Title: Synechococcus sp. extract: compounds identified by untargeted LC-MS/MS in positive mode

This sample is an extract of the cyanobacterium Synechococcus, analysed as one of several sample types in an interlaboratory comparison of untargeted LC-MS methods for dissolved organic matter. Compounds were separated by reversed-phase chromatography, ionized in positive mode and fragmented on an Orbitrap instrument, and names were assigned by matching fragment spectra to reference libraries.

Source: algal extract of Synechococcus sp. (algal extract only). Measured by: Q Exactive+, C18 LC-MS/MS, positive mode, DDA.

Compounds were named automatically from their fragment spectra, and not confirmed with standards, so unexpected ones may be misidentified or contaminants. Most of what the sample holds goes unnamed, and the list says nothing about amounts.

  5'-Deoxy-5'-(methylsulfinyl)adenosine
  Dihydroactinidiolide
  Glu-Tyr
  Indole-3-carboxylic acid
  Loliolide
  N-Acetylmuramic acid
  Tyrosine

Loliolide and dihydroactinidiolide are breakdown products of carotenoids, which photosynthetic organisms such as Synechococcus make in abundance. N-Acetylmuramic acid is a building block of the peptidoglycan cell wall that cyanobacteria share with other bacteria. Each name rests on a library match in a single run, so the identifications are tentative.